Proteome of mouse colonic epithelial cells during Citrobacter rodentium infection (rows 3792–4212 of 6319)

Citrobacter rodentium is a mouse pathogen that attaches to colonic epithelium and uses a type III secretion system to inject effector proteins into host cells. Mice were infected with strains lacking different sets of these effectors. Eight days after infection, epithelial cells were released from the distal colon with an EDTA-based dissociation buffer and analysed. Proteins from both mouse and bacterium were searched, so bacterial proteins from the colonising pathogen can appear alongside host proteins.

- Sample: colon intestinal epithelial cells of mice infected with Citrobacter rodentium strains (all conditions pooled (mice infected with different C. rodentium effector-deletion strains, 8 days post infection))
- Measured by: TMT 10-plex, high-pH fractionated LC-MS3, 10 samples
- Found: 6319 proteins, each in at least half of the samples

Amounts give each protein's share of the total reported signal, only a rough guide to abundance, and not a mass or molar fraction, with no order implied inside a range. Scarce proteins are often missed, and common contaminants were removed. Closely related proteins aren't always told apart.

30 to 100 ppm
Phospholipid-transporting ATPase ABCA3 (Abca3); Palmitoyl-protein thioesterase ABHD10, mitochondrial (Abhd10); Cytosolic acyl coenzyme A thioester hydrolase (Acot7); Lysosomal acid phosphatase (Acp2); Acyl carrier protein (acpP) from Citrobacter rodentium; Long-chain-fatty-acid--CoA ligase 4 (Acsl4); Actin-related protein 10 (Actr10); Disintegrin and metalloproteinase domain-containing protein 17 (Adam17); 2-aminoethanethiol dioxygenase (Ado); Aminoacyl tRNA synthase complex-interacting multifunctional protein 2 (Aimp2); Adenylate kinase 4, mitochondrial (Ak4); RNA demethylase ALKBH5 (Alkbh5); Anaphase-promoting complex subunit 2 (Anapc2); Angiogenin-4 (Ang4); Anoctamin-6 (Ano6); Anoctamin-9 (Ano9); Acidic leucine-rich nuclear phosphoprotein 32 family member B (Anp32b); Anthrax toxin receptor 2 (Antxr2); Annexin A8 (Anxa8); AP-2 complex subunit sigma (Ap2s1); ADP-ribosylation factor-related protein 1 (Arfrp1); Rho GTPase-activating protein 18 (Arhgap18); Rho GTPase-activating protein 32 (Arhgap32); Rho guanine nucleotide exchange factor 2 (Arhgef2); Armadillo repeat-containing protein 8 (Armc8); Ubiquitin-like modifier-activating enzyme ATG7 (Atg7); Phospholipid-transporting ATPase 11C (Atp11c).
Sodium/potassium-transporting ATPase subunit beta-2 (Atp1b2); Probable phospholipid-transporting ATPase IIB (Atp9b); ATP synthase subunit alpha (atpA) from Citrobacter rodentium; ATP synthase mitochondrial F1 complex assembly factor 1 (Atpaf1); ATP synthase subunit b (atpF) from Citrobacter rodentium; BPTF-associated chromatin complex component 1 (Bacc1); Protein BANP (Banp); Brain acid soluble protein 1 (Basp1); Carotenoid-cleaving dioxygenase, mitochondrial (Bco2); BET1 homolog (Bet1); Myc box-dependent-interacting protein 1 (Bin1); Bridging integrator 3 (Bin3); Bleomycin hydrolase (Blmh); Bridge-like lipid transfer protein family member 2 (Bltp2); Flavin reductase (NADPH) (Blvrb); Bromodomain-containing protein 7 (Brd7); Bromodomain-containing protein 9 (Brd9); Peregrin (Brpf1); Bone marrow stromal antigen 2 (Bst2); Complement C4-B (C4b); Caspase activity and apoptosis inhibitor 1 (Caap1); Calcium channel flower homolog (Cacfd1); Cathelicidin antimicrobial peptide (Camp); Calcium-regulated heat stable protein 1 (Carhsp1); Caspase-3 (Casp3); Cystathionine beta-synthase (Cbs); Coiled-coil domain-containing protein 91 (Ccdc91).
C-C motif chemokine 6 (Ccl6); Cell cycle progression protein 1 (Ccpg1); Vacuolar fusion protein CCZ1 homolog (Ccz1); CD81 antigen (Cd81); Anaphase-promoting complex subunit CDC26 (Cdc26); Cell division cycle protein 27 homolog (Cdc27); CDP-diacylglycerol--inositol 3-phosphatidyltransferase (Cdipt); Threonylcarbamoyladenosine tRNA methylthiotransferase (Cdkal1); Centrosome-associated protein 350 (Cep350); Ceramide synthase 6 (Cers6); Ceramide transfer protein (Cert1); Cilia- and flagella-associated protein 20 (Cfap20); Chromodomain-helicase-DNA-binding protein 9 (Chd9); Cholesin (Chlsn); Protein capicua homolog (Cic); CLIP-associating protein 2 (Clasp2); Chloride intracellular channel protein 5 (Clic5); Carboxymethylenebutenolidase homolog (Cmbl); COX assembly mitochondrial protein homolog (Cmc1); CCR4-NOT transcription complex subunit 10 (Cnot10); CCR4-NOT transcription complex subunit 11 (Cnot11); COMM domain-containing protein 6 (Commd6); Atypical kinase COQ8A, mitochondrial (Coq8a); Coronin-1A (Coro1a); Cytochrome c oxidase assembly protein COX20, mitochondrial (Cox20); Mast cell carboxypeptidase A (Cpa3); Carboxypeptidase E (Cpe).
Carboxypeptidase Q (Cpq); Crk-like protein (Crkl); Casein kinase I isoform delta (Csnk1d); Cold shock protein (cspA) from Citrobacter rodentium; Cystatin-C (Cst3); Cleavage stimulation factor subunit 1 (Cstf1); CTD nuclear envelope phosphatase 1 (Ctdnep1); CTP synthase 1 (Ctps1); Cullin-5 (Cul5); Death-associated protein kinase 3 (Dapk3); Probable ATP-dependent RNA helicase DDX20 (Ddx20); Probable ATP-dependent RNA helicase DDX28 (Ddx28); Microprocessor complex subunit DGCR8 (Dgcr8); Diablo IAP-binding mitochondrial protein (Diablo); Protein diaphanous homolog 2 (Diaph2); Endoribonuclease Dicer (Dicer1); Disco-interacting protein 2 homolog B (Dip2b); DmX-like protein 1 (Dmxl1); DnaJ homolog subfamily B member 2 (Dnajb2); DnaJ homolog subfamily B member 4 (Dnajb4); DnaJ homolog subfamily C member 25 (Dnajc25); Dedicator of cytokinesis protein 9 (Dock9); Dolichol-phosphate mannosyltransferase subunit 3 (Dpm3); Dipeptide ABC transporter, substrate-binding protein (dppA) from Citrobacter rodentium; Thiol:disulfide interchange protein (dsbA) from Citrobacter rodentium; Receptor-binding cancer antigen expressed on SiSo cells (Ebag9); Enoyl-CoA hydratase domain-containing protein 2, mitochondrial (Echdc2).
EGF-containing fibulin-like extracellular matrix protein 1 (Efemp1); ETS homologous factor (Ehf); Translation initiation factor eIF2B subunit alpha (Eif2b1); Eukaryotic translation initiation factor 4 gamma 3 (Eif4g3); ETS-related transcription factor Elf-1 (Elf1); Cytosolic endo-beta-N-acetylglucosaminidase (Engase); Ectonucleoside triphosphate diphosphohydrolase 4 (Entpd4); EGF domain-specific O-linked N-acetylglucosamine transferase (Eogt); GTPase Era, mitochondrial (Eral1); Endoplasmic reticulum-Golgi intermediate compartment protein 2 (Ergic2); S-formylglutathione hydrolase (Esd); Steroid hormone receptor ERR1 (Esrra); Electron transfer flavoprotein regulatory factor 1 (Etfrf1); Exosome complex component CSL4 (Exosc1); Protein FAM76A (Fam76a); FAST kinase domain-containing protein 1, mitochondrial (Fastkd1); F-box only protein 38 (Fbxo38); L-fucose kinase (Fcsk); Ferrienterobactin TonB-dependent receptor (Enterobactin outer-membrane receptor) (fepA) from Citrobacter rodentium; Cystine-binding periplasmic protein (fliY) from Citrobacter rodentium; Leucine-rich repeat transmembrane protein FLRT3 (Flrt3); Hepatocyte nuclear factor 3-alpha (Foxa1); FAD-dependent oxidoreductase domain-containing protein 1 (Foxred1); Ferric-chelate reductase 1 (FRRS1); Growth arrest-specific protein 6 (Gas6); Non-lysosomal glucosylceramidase (Gba2); Intron Large complex component GCFC2 (Gcfc2).
Glutamate--cysteine ligase catalytic subunit (Gclc); GDP-L-fucose synthase (Gfus); ADP-ribosylation factor-binding protein GGA1 (Gga1); Glucose-induced degradation protein 8 homolog (Gid8); Glutamine synthetase (glnA) from Citrobacter rodentium; Ganglioside GM2 activator (Gm2a); GMP reductase 2 (Gmpr2); N-acetylglucosamine-1-phosphotransferase subunit gamma (Gnptg); RAB6-interacting golgin (Gorab); G patch domain-containing protein 11 (Gpatch11); Gephyrin (Gphn); Golgi pH regulator (Gpr89); Phospholipid hydroperoxide glutathione peroxidase GPX4 (Gpx4); General transcription factor IIE subunit 1 (Gtf2e1); General transcription factor IIE subunit 2 (Gtf2e2); General transcription factor IIF subunit 1 (Gtf2f1); General transcription factor II-I repeat domain-containing protein 1 (Gtf2ird1); GTP-binding protein 10 (Gtpbp10); GTP-binding protein 2 (Gtpbp2); H-2 class II histocompatibility antigen, A-B alpha chain (H2-Aa); H-2 class II histocompatibility antigen, A beta chain (H2-Ab1); H-2 class I histocompatibility antigen, TLA(B) alpha chain (H2-T3); Histone H2A type 2-C (H2ac20); Histone H2A type 2-B (H2ac21); HCLS1-associated protein X-1 (Hax1); DNA helicase B (Helb); Heparan-alpha-glucosaminide N-acetyltransferase (Hgsnat).
Porphobilinogen deaminase (Hmbs); Hepatocyte nuclear factor 1-alpha (Hnf1a); Heterogeneous nuclear ribonucleoprotein H2 (Hnrnph2); Homeobox protein Hox-B13 (Hoxb13); Heat shock 70 kDa protein 12A (Hspa12a); DNA-binding protein HU-beta (hupB) from Citrobacter rodentium; Isoamyl acetate-hydrolyzing esterase 1 homolog (Iah1); Iron-sulfur cluster assembly factor IBA57, mitochondrial (Iba57); Inhibitor of Bruton tyrosine kinase (Ibtk); Immunoglobulin-binding protein 1 (Igbp1); Inhibitor of nuclear factor kappa-B kinase-interacting protein (Ikbip); Interleukin-13 receptor subunit alpha-1 (Il13ra1); Innate immunity activator protein (Inava); Translation initiation factor IF-2 (infB) from Citrobacter rodentium; Inhibitor of growth protein 1 (Ing1); Chromatin-remodeling ATPase INO80 (Ino80); Integrator complex subunit 2 (Ints2); Interleukin-1 receptor-associated kinase 4 (Irak4); Interferon regulatory factor 2-binding protein 1 (Irf2bp1); Immunity-related GTPase family Q protein (Irgq); E3 ubiquitin-protein ligase Itchy (Itch); T-cell immunomodulatory protein (Itfg1); Integrin alpha-1 (Itga1); Influenza virus NS1A-binding protein homolog (Ivns1abp); Protein IWS1 homolog (Iws1); Iodotyrosine deiodinase 1 (Iyd); Jupiter microtubule associated homolog 1 (Jpt1).
BTB/POZ domain-containing adapter for CUL3-mediated RhoA degradation protein 3 (Kctd10); Lysine-specific demethylase 5A (Kdm5a); Lysine-specific demethylase 6A (Kdm6a); Kelch-like ECH-associated protein 1 (Keap1); Putative fimbrial subunit (kfcC) from Citrobacter rodentium; Kinesin-like protein KIF16B (Kif16b); Mast/stem cell growth factor receptor Kit (Kit); Histone-lysine N-methyltransferase 2C (Kmt2c); Endoribonuclease LACTB2 (Lactb2); Ragulator complex protein LAMTOR2 (Lamtor2); Leukocyte receptor cluster member 8 homolog (Leng8); Leucine-rich repeat-containing G-protein coupled receptor 4 (Lgr4); LIM domain-containing protein 1 (Limd1); Dihydrolipoyl dehydrogenase (lpdA) from Citrobacter rodentium; Leucine-rich repeat-containing protein 19 (Lrrc19); Volume-regulated anion channel subunit LRRC8D (Lrrc8d); Volume-regulated anion channel subunit LRRC8E (Lrrc8e); U6 snRNA-associated Sm-like protein LSm4 (Lsm4); Protein LZIC (Lzic); Core histone macro-H2A.2 (Macroh2a2); Mitochondrial assembly of ribosomal large subunit protein 1 (Malsu1); MANSC domain-containing protein 1 (Mansc1); Mitogen-activated protein kinase 14 (Mapk14); MAP kinase-activated protein kinase 3 (Mapkapk3); Mediator of RNA polymerase II transcription subunit 6 (Med6); Methyltransferase-like 26 (Mettl26); N(6)-adenosine-methyltransferase catalytic subunit METTL3 (Mettl3).
Protein-L-histidine N-pros-methyltransferase (Mettl9); Major facilitator superfamily domain-containing protein 4A (Mfsd4a); Major facilitator superfamily domain-containing protein 6 (Mfsd6); MICOS complex subunit MIC13 (Micos13); Migration and invasion enhancer 1 (Mien1); Mitoguardin 2 (Miga2); GATOR2 complex protein MIOS (Mios); Adenylyltransferase and sulfurtransferase MOCS3 (Mocs3); M-phase phosphoprotein 6 (Mphosph6); Myeloperoxidase (Mpo); Myelin protein zero-like protein 1 (Mpzl1); Small ribosomal subunit protein uS14m (Mrps14); Small ribosomal subunit protein mS33 (Mrps33); NADH-ubiquinone oxidoreductase chain 2 (mt-Nd2); Mitochondrial fission process protein 1 (Mtfp1); Mitochondrial translation release factor in rescue (Mtrfr); E3 ubiquitin-protein ligase MYCBP2 (Mycbp2); Nibrin (Nbn); Nuclear cap-binding protein subunit 2 (Ncbp2); Nuclear receptor corepressor 2 (Ncor2); Adaptin ear-binding coat-associated protein 2 (Necap2); Protein NEDD1 (Nedd1); Nuclear envelope integral membrane protein 1 (Nemp1); Sialidase-1 (Neu1); Nuclear factor 1 A-type (Nfia); Ephexin-1 (Ngef); NHL repeat-containing protein 2 (Nhlrc2).
Glycylpeptide N-tetradecanoyltransferase 2 (Nmt2); Nucleolar protein 10 (Nol10); U3 small nucleolar RNA-associated protein NOL7 (Nol7); Nitric oxide synthase-interacting protein (Nosip); NADPH oxidase 1 (Nox1); Nuclear receptor subfamily 2 group F member 6 (Nr2f6); Ribosome biogenesis protein NSA2 homolog (Nsa2); Nuclear speckle splicing regulatory protein 1 (Nsrp1); NudC domain-containing protein 1 (Nudcd1); U8 snoRNA-decapping enzyme (Nudt16); ADP-ribose pyrophosphatase, mitochondrial (Nudt9); 2-oxoglutarate and iron-dependent oxygenase domain-containing protein 3 (Ogfod3); Outer membrane protein C (ompC) from Citrobacter rodentium; Calcium release-activated calcium channel protein 1 (Orai1); Oxidoreductase-like domain-containing protein 1 (Oxld1); Palladin (Palld); Partitioning defective 3 homolog B (Pard3b); Probable proline--tRNA ligase, mitochondrial (Pars2); cGMP-inhibited 3',5'-cyclic phosphodiesterase 3A (Pde3a); Protein pelota homolog (Pelo); Peroxisomal membrane protein 11C (Pex11g); Peroxisomal membrane protein PEX16 (Pex16); Peroxisomal biogenesis factor 3 (Pex3); Peroxisomal targeting signal 1 receptor (Pex5); Peroxisomal ATPase PEX6 (Pex6); Prefoldin subunit 1 (Pfdn1); GPI-specific phospholipase A2-like PGAP3 (Pgap3).
GPI-N-acetylgalactosamine transferase PGAP4 (Pgap4); Glycerol-3-phosphate phosphatase (Pgp); PHD finger protein 6 (Phf6); PIN2/TERF1-interacting telomerase inhibitor 1 (Pinx1); Type 1 phosphatidylinositol 4,5-bisphosphate 4-phosphatase (Pip4p1); Pleckstrin homology domain-containing family A member 2 (Plekha2); Serine/threonine-protein kinase PLK1 (Plk1); Arginine/serine-rich protein PNISR (Pnisr); Patatin-like phospholipase domain-containing protein 2 (Pnpla2); DNA polymerase beta (Polb); DNA-directed RNA polymerase I subunit RPA34 (Polr1g); DNA-directed RNA polymerase II subunit RPB7 (Polr2g); Nuclear envelope pore membrane protein POM 121 (Pom121); Serine/threonine-protein phosphatase PP1-alpha catalytic subunit (Ppp1ca); Serine/threonine-protein phosphatase PP1-beta catalytic subunit (Ppp1cb); Protein phosphatase 1 regulatory subunit 7 (Ppp1r7); Nuclear inhibitor of protein phosphatase 1 (Ppp1r8); Serine/threonine-protein phosphatase 2A catalytic subunit beta isoform (Ppp2cb); Serine/threonine-protein phosphatase 4 catalytic subunit (Ppp4c); Phosphoribosyl pyrophosphate synthase-associated protein 1 (Prpsap1); Proline-rich protein 14 (Prr14); Exopolyphosphatase PRUNE1 (Prune1); Phosphate-binding protein PstS (pstS) from Citrobacter rodentium; Pentatricopeptide repeat-containing protein 1, mitochondrial (Ptcd1); Protein tyrosine phosphatase type IVA 2 (Ptp4a2); Pituitary tumor-transforming gene 1 protein-interacting protein (Pttg1ip); tRNA pseudouridine synthase-like 1 (Pusl1).
2-phosphoxylose phosphatase 1 (Pxylp1); UPF0711 protein C18orf21 homolog (Q5XFZ0); UPF0461 protein C5orf24 homolog (Q80X32); Ras-related protein Rab-19 (Rab19); Ras-related protein Rab-3A (Rab3a); Ras-related protein Rab-43 (Rab43); Rab GTPase-activating protein 1 (Rabgap1); Rac GTPase-activating protein 1 (Racgap1); UV excision repair protein RAD23 homolog A (Rad23a); Rap1 GTPase-activating protein 2 (Rap1gap2); Putative ribosome-binding factor A, mitochondrial (Rbfa); RING finger and CHY zinc finger domain-containing protein 1 (Rchy1); RalBP1-associated Eps domain-containing protein 1 (Reps1); Reticulophagy regulator 2 (Retreg2); Replication factor C subunit 2 (Rfc2); Regulator of G-protein signaling 3 (Rgs3); Rho-related GTP-binding protein RhoC (Rhoc); E3 ubiquitin-protein ligase RMND5A (Rmnd5a); E3 ubiquitin-protein ligase RNF13 (Rnf13); RNA-binding protein with serine-rich domain 1 (Rnps1); Putative periplasmic solute-binding protein (ROD_13891) from Citrobacter rodentium; Possible exported protein (ROD_15771) from Citrobacter rodentium; 50S ribosomal protein L1 (rplA) from Citrobacter rodentium; 50S ribosomal protein L9 (rplI) from Citrobacter rodentium; Ribonuclease P protein subunit p40 (Rpp40); Regulation of nuclear pre-mRNA domain-containing protein 1A (Rprd1a); Ribosomal protein S6 kinase alpha-4 (Rps6ka4).
30S ribosomal protein S7 (rpsG) from Citrobacter rodentium; 30S ribosomal protein S12 (rpsL) from Citrobacter rodentium; 30S ribosomal protein S19 (rpsS) from Citrobacter rodentium; RNA 3'-terminal phosphate cyclase (RtcA); RWD domain-containing protein 1 (Rwdd1); SAP30-binding protein (Sap30bp); Small COPII coat GTPase SAR1B (Sar1b); SCY1-like protein 2 (Scyl2); Selenoprotein M (Selenom); Semaphorin-4D (Sema4d); Sentrin-specific protease 1 (Senp1); Septin-11 (Septin11); Serine protease inhibitor A3K (Serpina3k); Vesicle transport protein SFT2B (Sft2d2); SAGA-associated factor 29 (Sgf29); SH3 domain-binding glutamic acid-rich-like protein 2 (Sh3bgrl2); SH3KBP1-binding protein 1 (Shkbp1); Leucine-rich repeat protein SHOC-2 (Shoc2); NAD-dependent protein deacylase sirtuin-5, mitochondrial (Sirt5); Solute carrier family 12 member 8 (Slc12a8); Mitochondrial glutathione transporter SLC25A40 (Slc25a40); Mitochondrial nicotinamide adenine dinucleotide transporter SLC25A51 (Slc25a51); Nucleotide sugar transporter SLC35D1 (Slc35d1); Band 3 anion transport protein (Slc4a1); Organic solute transporter subunit beta (Slc51b); Mothers against decapentaplegic homolog 4 (Smad4); SWI/SNF-related matrix-associated actin-dependent regulator of chromatin subfamily D member 1 (Smarcd1).
Sorting nexin-25 (Snx25); Sorting nexin-4 (Snx4); Ankyrin repeat domain-containing protein SOWAHB (Sowahb); Transcription factor Sp3 (Sp3); SPRY domain-containing protein 7 (Spryd7); Sequestosome-1 (Sqstm1); Stationary-phase-induced ribosome-associated protein (Sra) (Protein d) (30s ribosomal protein s22) (sra) from Citrobacter rodentium; Steroid receptor RNA activator 1 (Sra1); S1 RNA-binding domain-containing protein 1 (Srbd1); Signal recognition particle 9 kDa protein (Srp9); Serine/arginine-rich splicing factor 2 (Srsf2); START domain-containing protein 10 (Stard10); Serine/threonine-protein kinase 24 (Stk24); STE20/SPS1-related proline-alanine-rich protein kinase (Stk39); SUN domain-containing ossification factor (Suco); Sin3 histone deacetylase corepressor complex component SDS3 (Suds3); Small ubiquitin-related modifier 1 (Sumo1); Surfeit locus protein 4 (Surf4); Syncollin (Sycn); Transforming acidic coiled-coil-containing protein 2 (Tacc2); Tubulin-folding cofactor B (Tbcb); Telomeric repeat-binding factor 2 (Terf2); T-cell-specific guanine nucleotide triphosphate-binding protein 2 (Tgtp2); Thimet oligopeptidase (Thop1); Bifunctional aspartokinase/homoserine dehydrogenase (thrA) from Citrobacter rodentium; Mitochondrial import inner membrane translocase subunit Tim10 B (Timm10b); TIP41-like protein (Tiprl).
Glyoxylate/hydroxypyruvate reductase B (tkrA) from Citrobacter rodentium; Transketolase (tktA) from Citrobacter rodentium; Translation machinery-associated protein 16 (Tma16); Bax inhibitor 1 (Tmbim6); Transmembrane protein 120A (Tmem120a); Transmembrane protein 135 (Tmem135); Transmembrane protein 160 (Tmem160); Transmembrane protein 19 (Tmem19); Transmembrane protein 238 (Tmem238); Transmembrane protein 59 (Tmem59); Tensin-3 (Tns3); Transformer-2 protein homolog alpha (Tra2a); Trafficking protein particle complex subunit 2-like protein (Trappc2l); Tetraspanin-13 (Tspan13); Tetraspanin-31 (Tspan31); Pre-rRNA-processing protein TSR1 homolog (Tsr1); Tetratricopeptide repeat protein 17 (Ttc17); Tetratricopeptide repeat protein 39B (Ttc39b); Tetratricopeptide repeat protein 4 (Ttc4); Transcription termination factor 1 (Ttf1); Tubulin--tyrosine ligase-like protein 12 (Ttll12); Ubiquitin-conjugating enzyme E2 Z (Ube2z); Ubiquitin-protein ligase E3A (Ube3a); Ubiquitin-like protein 4A (Ubl4a); Upstream-binding protein 1 (Ubp1); Ubiquilin-2 (Ubqln2); UBX domain-containing protein 6 (Ubxn6).
Ubiquinol-cytochrome c reductase complex assembly factor 4 (Uqcc4); Ubiquitin carboxyl-terminal hydrolase 24 (Usp24); Vezatin (Vezt); Vacuolar protein sorting-associated protein 11 homolog (Vps11); Vacuolar protein sorting-associated protein 26B (Vps26b); Vacuolar protein sorting-associated protein 53 homolog (Vps53); WASH complex subunit 2 (Washc2); WD repeat domain-containing protein 83 (Wdr83); Xyloside xylosyltransferase 1 (Xxylt1); YTH domain-containing family protein 1 (Ythdf1); Zinc finger CCCH domain-containing protein 3 (Zc3h3); Zinc finger MIZ domain-containing protein 1 (Zmiz1); Zinc finger MYM-type protein 2 (Zmym2); Zinc finger protein 106 (Znf106); Zinc finger protein 48 (Znf48); Zinc finger protein 609 (Znf609).